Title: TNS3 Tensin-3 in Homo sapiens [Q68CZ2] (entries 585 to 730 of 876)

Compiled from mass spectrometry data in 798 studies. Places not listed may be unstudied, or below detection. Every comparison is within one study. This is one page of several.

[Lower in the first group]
- thalidomide-degrader-resistant vs parental, in human A1847 ovarian cancer cells: 1.8x (n=4)
- auranofin vs untreated control, in human A375 melanoma cells: 1.8x (n=3)
- riboflavin-deficient vs 1 µM riboflavin medium, 144 h, in human A375 melanoma cells: 1.6x (n=5)
- actinomycin D + nutlin-3a vs untreated, in human A549 lung carcinoma cells (lysate): 16x (n=3)
- NS1 G184R vs NS1 G184 virus (F103/M106 background), in human A549 cells: 1.6x (n=6)
- adrenocortical tumour vs normal adrenal tissue, in adrenal gland tissue from children: 1.6x (n=32)
- EBV infection (4 days) vs uninfected, in primary B cells isolated from human peripheral blood and cultured: 1.8x (n=3)
- EBV infection (7 days) vs uninfected, in primary B cells isolated from human peripheral blood and cultured: 1.9x (n=3)
- EBV infection (14 days) vs uninfected, in primary B cells isolated from human peripheral blood and cultured: 2.2x (n=3)
- cortical organoids (IDMA medium) vs undifferentiated iPSCs, in 10-week cortical organoids differentiated from human induced pluripotent stem cells vs human induced pluripotent stem cells (UCLiOO017-A-1 line): quantified only in iPSC (n=3)
- covalent PIN1 inhibitor CL41 vs DMSO, in cultured human cells: 1.7x (n=2)
- covalent PIN1 inhibitor CL71 vs DMSO, in cultured human cells: 1.4x (n=2)
- Torin plus ATR inhibitor vs Torin alone, in cultured human cells (FamC set): 1.3x (n=4)
- Torin plus CK2 inhibitor vs Torin alone, in cultured human cells (FamB set): 1.3x (n=4)
- Torin plus ATR inhibitor vs Torin alone, in cultured human cells (FamB set): 1.4x (n=4)
- 14 days of differentiation (PBS) vs undifferentiated, in human neural stem cells differentiated in culture for 14 days vs human neural stem cells in culture: 2.6x (n=3)
- rosiglitazone vs solvent control, in adipocytes differentiated in culture from stromal vascular fraction cells of human subcutaneous adipose tissue: 1.8x (n=7)
- SBDS siRNA vs AllStars control siRNA, in embryoid bodies differentiated from human hi12 iPSCs: 1.4x (n=3)
- neoplastic parenchyma vs histologically healthy acinar parenchyma, in microdissected parenchymal regions of pancreas from pancreatic ductal adenocarcinoma patients: 1.5x (n=9)
- Alzheimer's disease (Braak 4-6) vs non-demented controls (Braak 0-3), in frontal cortex tissue homogenates from human donors: 1.6x (n=30)
- 5 µM DDI199 (48 h) vs untreated, in patient-derived GNS166 glioma stem cells: 9.3x (n=3)
- 5 µM FRB44 vs untreated, in patient-derived GNS166 glioma stem cells cultured as adherent neural stem cell cultures: 2.3x (n=4)
- 5 µM FRB56 vs untreated, in patient-derived GNS166 glioma stem cells cultured as adherent neural stem cell cultures: 3.1x (n=4)
- auxin-induced UPF1 depletion (18 h) vs DMSO, in human HCT116 cells with auxin-inducible degron-tagged UPF1: 1.8x (n=5)
- auxin-induced UPF1 depletion (24 h) vs DMSO, in human HCT116 cells with auxin-inducible degron-tagged UPF1: 2x (n=4)
- HBO1 overexpression vs empty vector, in human HEK293T cells: quantified only in vector control (n=3)
- MLN4924 vs DMSO in complete medium, in human HEK293T cells: 1.5x (n=4)
- HNF4A DNA-binding domain deletion vs wild type, at day 9, in hepatic progenitor cells (day 9 of differentiation) derived from human embryonic stem cells: 2.2x (n=4)
- simvastatin (25 µM, 48 h) vs vehicle control, in human HepG2 cells: quantified only in control (n=3, technical repeats)
- testosterone, follistatin and myokine cocktail combined vs untreated, in human embryonic stem cell-derived skeletal muscle myotubes (GENEA016 line) differentiated in culture: 1.7x (n=3)
- HCMV infection (48 h) vs mock, in wild-type cells, in human HFF-1 foreskin fibroblasts: 2x (n=4)
- HCMV infection (72 h) vs mock, in wild-type cells, in human HFF-1 foreskin fibroblasts: 2.7x (n=4)
- HCMV infection (48 h) vs mock, in ZAP knockout cells, in human HFF-1 foreskin fibroblasts: 1.8x (n=4)
- HCMV infection (72 h) vs mock, in ZAP knockout cells, in human HFF-1 foreskin fibroblasts: 2.4x (n=4)
- MVA infection with cytosine arabinoside (18 h) vs mock-infected, in human HFFF-TERT telomerase-immortalised foreskin fibroblasts: 1.3x (n=2)
- narciclasine (24 h) vs DMSO, in human HMC3 microglial cells: 2.1x (n=3)
- Torin2 (24 h) vs DMSO, in human HMC3 microglial cells: 2.5x (n=3)
- PHD2 and GSTP1 double knockout vs control, in human HT29 colorectal cancer cells: 1.7x (n=3)
- 50 µM mitragynine (24 h) vs DMSO vehicle, in human HT-29 colorectal adenocarcinoma cells: 1.5x (n=5)
- Inflachromene (5 days) vs untreated, in proliferative early-passage human IMR90 lung fibroblasts: 1.8x (n=3)
- day 2 vs day 0 of neuronal differentiation, in H9 human embryonic stem cells differentiating into induced neurons by NGN2 induction: 1.6x (n=2)
- day 4 vs day 0 of neuronal differentiation, in H9 human embryonic stem cells differentiating into induced neurons by NGN2 induction: 2.8x (n=2)
- day 6 vs day 0 of neuronal differentiation, in H9 human embryonic stem cells differentiating into induced neurons by NGN2 induction: 3.5x (n=2)
- day 8 vs day 0 of neuronal differentiation, in H9 human embryonic stem cells differentiating into induced neurons by NGN2 induction: 4.4x (n=2); this study has 2 more such comparisons
- day 7 of neuronal induction vs undifferentiated iPSCs, in human iPSC-derived cells carrying doxycycline-inducible NGN2, cultured feeder-free: quantified only in iPSC (n=3)
- day 14 of neuronal induction vs undifferentiated iPSCs, in human iPSC-derived cells carrying doxycycline-inducible NGN2, cultured feeder-free: quantified only in iPSC (n=3)
- iPSC 201B7 vs parental dermal fibroblasts, in human induced pluripotent stem cells 201B7 vs human dermal fibroblasts HDF1388 in culture: 7.9x (n=3)
- aneurysm tissue without thrombus vs control aorta, in infrarenal abdominal aorta tissue from human adults: 3.3x (n=5)
- passage 0 vs day 17 of differentiation, in human induced pluripotent stem cells differentiated into keratinocytes in culture: 1.8x (n=5)
- day 3 of neuronal differentiation vs undifferentiated iPSCs, in human KOLF2.1J iPSCs differentiated into neurons in culture: 1.9x (n=5)
- day 7 of neuronal differentiation vs undifferentiated iPSCs, in human KOLF2.1J iPSCs differentiated into neurons in culture: 2.2x (n=5)
- day 3 vs day 0 of doxycycline-induced NGN3 differentiation, in human NGN3-inducible iPSC-derived neurons (NGN3m line) differentiated in culture: 1.7x (n=3)
- day 5 vs day 0 of doxycycline-induced NGN3 differentiation, in human NGN3-inducible iPSC-derived neurons (NGN3m line) differentiated in culture: quantified only in Day 0 (n=3)
- day 7 of differentiation vs day 0 iPSCs, in human Ff-I01 iPSCs differentiated into hepatocyte-like cells in 2D culture: 1.9x (n=3)
- erdafitinib-resistant vs parental, in human JMSU1 bladder cancer cells: 1.5x (n=3)
- 50 µM forskolin (24 h) vs ethanol solvent control, in human KGN granulosa tumor cells: 1.5x (n=3)
- differentiation day 1 (24 h) vs proliferating myoblasts (day -1), in immortalized human KM155C25 skeletal muscle satellite cells: 1.3x (n=3)
- differentiation day 2 (48 h) vs proliferating myoblasts (day -1), in immortalized human KM155C25 skeletal muscle satellite cells: 1.5x (n=3)
- differentiation day 3 (72 h) vs proliferating myoblasts (day -1), in immortalized human KM155C25 skeletal muscle satellite cells: 1.6x (n=3)
- differentiation day 4 (96 h) vs proliferating myoblasts (day -1), in immortalized human KM155C25 skeletal muscle satellite cells: 1.6x (n=3)
- LNCaP prostate cancer cells vs benign RWPE-1 cells, both in MEM, in human LNCaP prostate cancer cells vs human RWPE-1 benign prostate epithelial cells: quantified only in RWPE-1 MEM (n=3)
- idiopathic pulmonary fibrosis vs control, in lung tissue biopsies from adult patients: 1.7x (n=11)
- Melbourne Medium vs conventional DMEM, both in 2D culture, in human MDA-MB-231 breast cancer cells: 1.6x (n=4)
- actinomycin D (18 h) vs untreated, in human MDA-MB-231 breast cancer cells: 1.7x (n=5)
- BMH-21 (18 h) vs untreated, in human MDA-MB-231 breast cancer cells: 1.6x (n=5)
- TR-57 (150 nM, 48 h) vs DMSO vehicle, in human MDA-MB-231 triple-negative breast cancer cells: 1.8x (n=11)
- doxycycline-induced CTTN knockdown vs uninduced, in Mel-167 circulating melanoma tumor cell line with doxycycline-inducible CTTN shRNA: 1.6x (n=3)
- formalin-fixed paraffin-embedded vs fresh frozen preservation, in WHO grade I meningioma tumour tissue from patients: 2x (n=8)
- day 2 vs day 0 of adipogenic induction, no inhibitor, in human mesenchymal stem cells during induced adipogenic differentiation: 2.2x (n=3)
- interferon gamma (M1 polarisation) vs M-CSF-only control, in surface proteins of human monocyte-derived macrophages differentiated in culture from CD14+ blood monocytes: 2.2x (n=2)
- interleukin-4 (M2a polarisation) vs M-CSF-only control, in surface proteins of human monocyte-derived macrophages differentiated in culture from CD14+ blood monocytes: 4.3x (n=2)
- IGF1 supplementation vs none, day 3 of differentiation, in primary human myotubes differentiated in culture from skeletal muscle myoblasts in serum-free medium: 1.7x (n=4)
- day 10 vs day 1 of differentiation, without IGF1, in primary human myotubes differentiated in culture from skeletal muscle myoblasts in serum-free medium: 2.4x (n=4)
- day 10 vs day 1 of differentiation, with IGF1, in primary human myotubes differentiated in culture from skeletal muscle myoblasts in serum-free medium: 1.9x (n=4)
- doxycycline-induced CDS2 knockout vs DMSO vehicle, in human OMM2.5 uveal melanoma cells expressing Cas9 with a doxycycline-inducible CDS2 sgRNA: 1.7x (n=3)
- JWJ-01-306 (5 days) vs DMSO, in human pancreatic ductal adenocarcinoma cells: 1.7x (n=3)
- day 59 duct-like organoids vs day 13 pancreatic progenitors, in pancreatic cells differentiated in vitro from human embryonic stem cell line HUES8: 1.7x (n=3)
- 5 uM brequinar (24 h) vs DMSO, in human PaTu-8902 pancreatic cancer cells: 1.5x (n=3)
- 500 nM brequinar (7 days) vs DMSO, in human PaTu-8902 pancreatic cancer cells: 2.8x (n=3)
- 5 uM brequinar (7 days) vs DMSO, in human PaTu-8902 pancreatic cancer cells: 3.7x (n=3)
- 10 µM TBBPA vs DMSO (8 days), in in vitro differentiated human SGBS adipocytes: 1.8x (n=4)
- periprosthetic joint infection vs non-infectious arthroplasty failure, in sonicate fluid from arthroplasty components removed at revision surgery from people: 2.9x (n=24)
- MZ1-resistant vs parental, in human SUM159 breast cancer cells: 1.7x (n=4)
- oxaliplatin vs untreated, both with scramble siRNA, in human SW620 colorectal cancer cells: 2.9x (n=3)
- oxaliplatin vs untreated, both with OGT knockdown, in human SW620 colorectal cancer cells: 2x (n=3)
- 10 µM L41 (72 h) vs untreated, in human U251 glioblastoma cells: 1.7x (n=3)
- temozolomide for 6 days vs untreated, in human U251 glioblastoma cells under continuous temozolomide treatment: 1.7x (n=5)
- temozolomide for 10 days vs untreated, in human U251 glioblastoma cells under continuous temozolomide treatment: 1.6x (n=5)
- temozolomide for 13 days vs untreated, in human U251 glioblastoma cells under continuous temozolomide treatment: 1.5x (n=5)
- 39 °C vs 37 °C in non-silencing control cells, in human U-2 OS osteosarcoma cells: 1.6x (n=4)
- TBXT-inhibiting DARPin D4 vs control DARPin E3_5, both with non-targeting sgRNA, in human UM-Chor1 chordoma cells expressing Cas9: 3.3x (n=3)
- TBXT-inhibiting DARPin D4 vs control DARPin E3_5, both with IGFBP3 knockout, in human UM-Chor1 chordoma cells expressing Cas9: 3.2x (n=3)

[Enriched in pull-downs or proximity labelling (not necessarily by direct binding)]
- CAR-BirA BioID vs control construct, in streptavidin pull-downs from human 16HBE bronchial epithelial cells: 8.2x (n=4)
- 3xFLAG-AMBRA1 pull-down vs 3xFLAG alone, both with pevonedistat, in anti-FLAG pull-downs from human BT-16 atypical teratoid rhabdoid tumor cells: 2.1x (n=5)
- RNA1.2 sense probe vs antisense probe, in lncRNA RAP-MS pull-downs from human foreskin fibroblasts lytically infected with HCMV Toledo: quantified only in RNA1.2 sense (n=2)
- FLAG-CSK pull-down vs empty vector, in anti-FLAG pull-downs from human HCT116 cells: 8.9x (n=6)
- p53 pull-down vs IgG control, in starvation medium, in anti-p53 (DO1) RIME pull-downs from nuclei of human HepG2 cells: quantified only in p53 starvation (n=3)
- AXL-BirA-HA pull-down vs BirA-HA alone, both not stimulated, in BioID streptavidin pull-downs from human LN229 glioblastoma cells: 31x (n=3)
- AXL-BirA-HA pull-down vs BirA-HA alone, both stimulated with GAS6, in BioID streptavidin pull-downs from human LN229 glioblastoma cells: 41x (n=3)
- BirA-TAZ pull-down vs BirA empty, in streptavidin BioID pull-downs from human LX-2 hepatic stellate cells: quantified only in BirA-TAZ (n=3)
- galectin-9 IP vs isotype IgG IP, in anti-galectin-9 immunoprecipitates from human monocyte-derived dendritic cells vs anti-IgG isotype control immunoprecipitates from human monocyte-derived dendritic cells: quantified only in Gal9 IP (n=3)
- TYK2-TurboID vs TurboID-GFP-NES, no IFN-α2, in streptavidin pull-downs of biotinylated proteins from human MRC-5/hTERT lung fibroblasts expressing TurboID fusions: 4.8x (n=3)
- CXXC1 pull-down vs IgG control, in anti-IgG, anti-CXXC1 and anti-SETD1 immunoprecipitations from human multiple myeloma cells: quantified only in CXXC1 IP (n=4)
- Menin-GFP pull-down vs control agarose beads, VTP-50469 treated cells, in nuclear extract pull-downs from human MV4-11 cells expressing doxycycline-induced Menin-GFP: quantified only in VTP Menin-GFP (n=3)
- HSP27 immunoprecipitation vs beads-only control, in anti-HSP27 immunoprecipitations from human PC-3 prostate cancer cells: 5x (n=3)
- miniTurbo-mCherry-p62 proximity labelling vs mCherry-p62 without miniTurbo, in streptavidin pull-downs of biotinylated proteins from human RPE1 cells stably expressing mCherry-p62: 2.1x (n=4)
- Flag-Tet2CD pull-down vs empty vector pull-down, in anti-FLAG pull-downs from human SW480 colon cancer cells: quantified only in SW480 Tet2CD (n=3, technical repeats)

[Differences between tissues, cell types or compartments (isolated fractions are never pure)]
- immune-enriched vs tumor-enriched cellular neighborhood, in archival FFPE triple-negative breast cancer tissue, laser-microdissected cellular neighborhoods: 2.2x higher (n=4)
- fibroblasts vs iPSCs, in Homo sapiens: 5.2x higher (n=3)
- foreskin fibroblasts vs H9 embryonic stem cells, in Homo sapiens: 3.1x higher (n=3)
- foreskin fibroblasts vs HS980 embryonic stem cells, in Homo sapiens: 2.5x higher (n=3)
- nuclear vs cytoplasmic fraction, mock-infected, in Homo sapiens foreskin fibroblasts: 2.5x lower (n=3)
- immortalized HCMEC/D3 cells vs primary HBMVEC, in Homo sapiens: 1.8x higher (n=3)
- HCT116 vs HCT15 cells, both with BSA vehicle, in Homo sapiens: 6.1x lower (n=6)
- HepG2 cells vs PH5CH hepatocytes, in Homo sapiens: 2x lower (n=3)
- HLE cells vs PH5CH hepatocytes, in Homo sapiens: 2.4x lower (n=3)
- HT-29 cells vs iPSCs, in Homo sapiens: 2.6x higher (n=3)
- HUVECs vs iPSCs, in Homo sapiens: 3.3x higher (n=3)
- KURAMOCHI vs NIHOVCAR3 cells, in Homo sapiens: 1.6x higher (n=6)
- KURAMOCHI vs CAOV3 cells, in Homo sapiens: 1.6x higher (n=6)
- nucleus vs whole cell input, in human neural stem cells: 1.9x lower (n=4)
- nucleus vs cytosol, in human neural stem cells: 2.7x lower (n=4)
- ductal organoids vs exocrine tissue, in Homo sapiens: 3.3x lower (n=2)
- islets vs exocrine tissue, non-pregnant, in Homo sapiens: 1.5x lower (n=6)
- stroma vs tumor epithelium, in Homo sapiens: 3.5x higher (n=15)
- RKO cells vs iPSCs, in Homo sapiens: 3.6x lower (n=3)
- small membrane-bound remnants vs cell lysate, in human SW480 colorectal cancer cells: 11x lower (n=3)
- small extracellular vesicles vs cell lysate, in human SW620 colorectal cancer cells: 1.7x higher (n=3)
- fibroblast-like synoviocytes vs mesenchymal stromal cells, in Homo sapiens: 2.3x lower (n=5)
- extracellular vesicles vs whole cell lysate, in Homo sapiens trophectoderm stem cells: 2.1x higher (n=6)

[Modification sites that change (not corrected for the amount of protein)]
- S1105 phosphorylation (Q68CZ2): brigatinib (2.5 µM, 1 h) vs untreated, in human OVCAR-8 ovarian cancer cells: 2.3x lower (n=3)
- S1115 phosphorylation (Q68CZ2): 10% serum (10 min) vs untreated, in human MIA PaCa-2 cells: 520x lower (n=4)
- S1149 phosphorylation (Q68CZ2): 10% serum (10 min) vs untreated, in human BT-474 cells: 3.3x higher (n=4)
- S1149 phosphorylation (Q68CZ2): 10% serum (10 min) vs untreated, in human DLD-1 cells: 3.7x higher (n=4)
- S1149 phosphorylation (Q68CZ2): MRTX1257 (72 h) vs DMSO, in human NCI-H358 lung cancer cells: 1.6x higher (n=4)
- S1149 phosphorylation (Q68CZ2): 10% serum (10 min) vs untreated, in human HaCaT cells: 5x higher (n=4)
- S1149 phosphorylation (Q68CZ2): monkeypox virus infection (12 h) vs mock, in human foreskin fibroblast HFF-1 cells: 2.1x lower (n=5)
- S1149 phosphorylation (Q68CZ2): monkeypox virus infection (24 h) vs mock, in human foreskin fibroblast HFF-1 cells: 4.3x lower (n=5)
- S1149 phosphorylation (Q68CZ2): calcium ionophore-derived EVs (30 min) vs PBS, in human HMEC-1 microvascular endothelial cells: 1.5x higher (n=3)
- S1149 phosphorylation (Q68CZ2): 10% serum (10 min) vs untreated, in human MIA PaCa-2 cells: 1.6x higher (n=4)
- S1149 phosphorylation (Q68CZ2): cisplatin for 24 h vs untreated, V5 control cells, in human OVCAR5 ovarian cancer cells: 2.9x higher (n=4)
- S1149 phosphorylation (Q68CZ2): cisplatin for 24 h vs untreated, V5-CT45 cells, in human OVCAR5 ovarian cancer cells: 3.5x higher (n=4)
- S1149 phosphorylation (Q68CZ2): USP7 inhibitor (2 h) vs untreated, in human retinal pigment epithelial cells: 1.9x higher (n=3)
- S1149 phosphorylation (Q68CZ2): USP7 inhibitor (4 h) vs untreated, in human retinal pigment epithelial cells: 3x higher (n=2)
- S1149 phosphorylation (Q68CZ2): okadaic acid vs untreated, in human retinal pigment epithelial cells: 1.8x higher (n=3)
- S1149 phosphorylation (Q68CZ2): DYRK1B-SFB overexpression (doxycycline, 36 h) vs DYRK1B control line, in human RPE1 epithelial cells: 2.3x higher (n=2)